Mus musculus Arhgap10, Rho GTPase-activating protein 10 [Q6Y5D8]

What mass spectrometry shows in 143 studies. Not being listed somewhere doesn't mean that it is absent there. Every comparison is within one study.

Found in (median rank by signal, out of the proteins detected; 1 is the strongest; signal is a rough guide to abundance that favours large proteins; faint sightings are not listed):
- pelvis  rank 80 of 6100 (1 study)
- forearm bone  rank 150 of 6400 (1 study)
- N9 microglia  rank 750 of 6300 (1 study)
- blood myeloid cells  rank 1200 of 6000 (1 study)
- pericytes  rank 1400 of 5000 (1 study)
- lung fibroblasts  rank 1700 of 7100 (1 study)
- skin fibroblasts  rank 1600 of 5400 (1 study)
- diaphragm  rank 1800 of 6100 (1 study)
- kidney medullary cells  rank 1700 of 4200 (1 study)
- osteoclasts  rank 1600 of 3400 (1 study)
- podocytes  rank 2300 of 7400 (1 study)
- heart left ventricle  rank 1900 of 5100 (2 studies, 1800 to 2100)
- LLC cells  rank 2100 of 5500 (1 study)
- posterior presomitic mesoderm  rank 2400 of 7400 (1 study)
- spermatogonia  rank 2500 of 7300 (1 study)
- IMG microglial cells  rank 2600 of 7700 (2 studies, 2400 to 2800)
- ML-1 cells  rank 2500 of 7000 (1 study)
- NSC-34 cells  rank 2500 of 6300 (1 study)
- fibroblasts  rank 2500 of 6400 (2 studies, 2400 to 2600)
- C2C12 cells  rank 2500 of 6100 (2 studies, 2000 to 3000)
- immortalized macrophages  rank 2400 of 4900 (1 study)
- preosteoclasts  rank 2500 of 5600 (1 study)
- anterior presomitic mesoderm  rank 3000 of 7500 (1 study)
- spermatocytes  rank 2900 of 7000 (1 study)
- mammary tumor cells  rank 1900 of 2700 (1 study)
- cortical astrocytes  rank 2900 of 6500 (1 study)
- muscle  rank 2100 of 3500 (1 study)
- retina  rank 3100 of 7300 (3 studies, 1700 to 4300)
- bone marrow-derived macrophages  rank 2900 of 6300 (5 studies, 1200 to 3300)
- somites  rank 3200 of 7500 (1 study)
- liver  rank 3000 of 6600 (6 studies, 2400 to 5000)
- skeletal muscle  rank 2300 of 3800 (5 studies, 690 to 4500)
- ovary  rank 3100 of 6900 (2 studies, 3000 to 3300)
- mIMCD-3 cells  rank 2800 of 5100 (2 studies, 2400 to 3100)
- embryonic fibroblasts  rank 3200 of 6800 (12 studies, middle half 2100 to 4500)
- quadriceps muscle  rank 2600 of 4200 (2 studies, 1500 to 3600)
- cerebral cortex  rank 3400 of 7100 (4 studies, 1600 to 5100)
- macrophages  rank 3000 of 5500 (2 studies, 2800 to 3100)
- immortalized bone marrow-derived macrophages  rank 3000 of 5400 (2 studies, 2200 to 3800)
- small cell lung cancer cells  rank 3100 of 5700 (1 study)
- kidney tubules  rank 3300 of 6100 (2 studies, 2100 to 4600)
- gonadal white adipocytes  rank 3700 of 7600 (1 study)
- soleus muscle  rank 3100 of 5000 (3 studies, 2000 to 3400)
- kidney  rank 3500 of 6300 (10 studies, middle half 3200 to 3900)
- BV-2 cells  rank 3600 of 6200 (3 studies, 3400 to 4400)
- sciatic nerve  rank 3800 of 7000 (3 studies, 3100 to 3800)
- NIH-3T3 cells  rank 3400 of 5700 (3 studies, 2600 to 3500)
- striatum  rank 4200 of 8300 (2 studies, 4100 to 4300)
- naive CD4+ T cells  rank 3200 of 4500 (1 study)
- right ventricle  rank 3400 of 5100 (1 study)
- Ba/F3 cells  rank 3600 of 5700 (1 study)
- J774A.1 cells  rank 3700 of 5900 (1 study)
- thoracic aorta  rank 4300 of 7900 (1 study)
- tenocytes  rank 3900 of 6200 (1 study)
- CD8+ T cells  rank 4400 of 7700 (2 studies, 3400 to 5300)
- RAW264.7 cells  rank 3900 of 6200 (1 study)
- paw skin  rank 4200 of 6900 (2 studies, 4100 to 4300)
- embryonic stem cells  rank 4500 of 7700 (2 studies, 4200 to 4800)
- Th2 cells  rank 4400 of 7200 (2 studies, 4000 to 4800)
- glomerulus  rank 4200 of 6300 (3 studies, 3300 to 5700)
- epididymal white adipose tissue  rank 4400 of 6700 (2 studies, 4100 to 4600)
- lung  rank 4800 of 7900 (4 studies, 3300 to 6200)
- lymph node T cells  rank 4500 of 7000 (1 study)
- mini-oocytes  rank 4200 of 6000 (1 study)
- pancreas  rank 4900 of 7900 (1 study)
- T cells  rank 4800 of 7400 (1 study)
- brain  rank 5100 of 8300 (5 studies, 1700 to 5200)
- hematopoietic progenitor cells  rank 4600 of 6600 (1 study)
- embryo head  rank 4900 of 7400 (1 study)
- blood progenitor cells  rank 5200 of 8300 (1 study)
- B cells  rank 5000 of 7500 (1 study)
- Neuro-2a cells  rank 4900 of 7200 (2 studies, 4800 to 5100)
- glomeruli  rank 5900 of 9700 (1 study)
- visceral adipose tissue  rank 5700 of 8700 (1 study)
- testis  rank 5900 of 8900 (2 studies, 4900 to 6900)
- kidney glomerulus  rank 5900 of 8800 (1 study)
- colon  rank 5900 of 8800 (1 study)
- subcutaneous adipose tissue  rank 6100 of 8700 (1 study)

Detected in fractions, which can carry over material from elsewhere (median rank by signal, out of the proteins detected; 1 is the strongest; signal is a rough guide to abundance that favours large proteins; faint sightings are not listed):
- embryonic fibroblasts, chromatin gradient fraction 4  rank 350 of 1900 (1 study)
- embryonic fibroblasts, chromatin gradient fraction 3  rank 280 of 990 (1 study)
- embryonic fibroblasts, chromatin gradient fraction 2  rank 470 of 1900 (1 study)
- gonadal white adipocytes, culture medium  rank 890 of 6900 (1 study)

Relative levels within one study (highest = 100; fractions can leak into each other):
- kidney 100, brain 71, liver 38
- sciatic nerve 100, paw skin 50, dorsal root ganglion 20

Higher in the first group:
- TLR9 ligand added vs none, in wild-type B cells stimulated with anti-IgM and anti-CD40 [splenic CD23+ B cells from mice, purified and stimulated in vitro]: 1.3x (n=4)
- LPS (48 h) vs untreated, wild type [bone marrow-derived macrophages from mice]: 2.9x (n=3)
- CD3/CD28 stimulation for 48 h vs not stimulated, Foxk1 knockout [CD8+ T cells from wild-type mice]: 1.9x (n=4)
- medium from Atg7 knockout adipocytes vs medium from wild type adipocytes, both on high-fat diet [medium conditioned for 24 h by gonadal white adipose tissue adipocytes from high-fat-diet-fed mice]: 1.5x (n=4)
- Rbm20-R636Q homozygous (DCM) vs wild type, both given PBS [hearts of mice]: 2.1x (n=4)
- Rbm20 P635L knock-in vs wild type [NP-40 soluble fraction of left ventricles of 14-17 week old mice]: 1.6x (n=6)
- Rbm20 R636Q knock-in vs wild type [NP-40 soluble fraction of left ventricles of 14-17 week old mice]: 2x (n=6)
- Rbm20 knockout vs wild type [NP-40 soluble fraction of left ventricles of 14-17 week old mice]: 1.5x (n=4)
- HCC recurrence vs no recurrence [distant normal liver tissue of mice with hepatocellular carcinoma]: 1.6x (n=7)

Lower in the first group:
- DSS colitis day 10 vs healthy [decellularized extracellular matrix of colon from mice]: 1.5x (n=5)
- late 1-cell embryo vs MII oocyte [mouse oocytes and preimplantation embryos]: quantified only in MII oocyte (n=3)
- rd10 (vehicle-treated) vs normal C57BL/6J [neural retina of mice at postnatal day 18]: 1.8x (n=4)
- zygotene vs leptotene spermatocytes [sorted male germ cells from mouse testis]: 1.6x (n=3)
- early pachytene vs zygotene spermatocytes [sorted male germ cells from mouse testis]: 2.6x (n=3)

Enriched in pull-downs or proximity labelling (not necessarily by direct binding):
- FLAG-REPS1 pull-down vs FLAG-control pull-down [anti-FLAG pull-downs from differentiated mouse C2C12 myotubes]: 2.5x (n=6)
- APEX2-CDK3 proximity labeling vs control AAV [biotin-phenol proximity-labeled streptavidin pull-downs from AAV-infected primary mouse cortical neurons]: quantified only in APEX2-CDK3 (n=3)
- hydroxylamine-treated vs no-hydroxylamine control, LPS-stimulated cells [acyl-biotin exchange pull-downs from immortalized mouse bone marrow-derived macrophages]: 3.9x (n=3)
- BIN1 isoform 1-TurboID vs cytosolic TurboID proximity labeling [streptavidin pull-downs of TurboID-biotinylated proteins from mouse N2a neuroblastoma cells stably expressing TurboID, labelled with 50 µM biotin for 30 min]: 3.1x (n=3)
- EED pull-down from wild-type vs Eed knockout cells [anti-EED pull-downs from mouse trophoblast stem cells]: 2.5x (n=3)
- KLF5 antibody pull-down vs IgG control [anti-KLF5 and control IgG immunoprecipitations from mouse trophoblast stem cells]: quantified only in TSC KLF5 (n=3)

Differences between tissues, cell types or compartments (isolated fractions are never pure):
- kidney vs brain [Mus musculus]: 1.4x higher (n=2)
- liver vs brain [Mus musculus]: 1.9x lower (n=2)

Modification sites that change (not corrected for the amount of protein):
- S591 phosphorylation (Q6Y5D8): JAK2 V617F vs wild-type JAK2, both untreated [mouse Ba/F3 pro-B cells expressing JAK2]: 1.6x higher (n=4)
- S710 and/or S715 phosphorylation (Q6Y5D8): JAK2 V617F vs wild-type JAK2, both untreated [mouse Ba/F3 pro-B cells expressing JAK2]: 2.9x higher (n=4)
- S710 and/or S715 phosphorylation (Q6Y5D8): EPO vs untreated, wild-type JAK2 [mouse Ba/F3 pro-B cells expressing JAK2]: 2.8x higher (n=4)
- S710 and/or S715 phosphorylation (Q6Y5D8): ruxolitinib and EPO vs EPO alone, wild-type JAK2 [mouse Ba/F3 pro-B cells expressing JAK2]: 2.8x lower (n=4)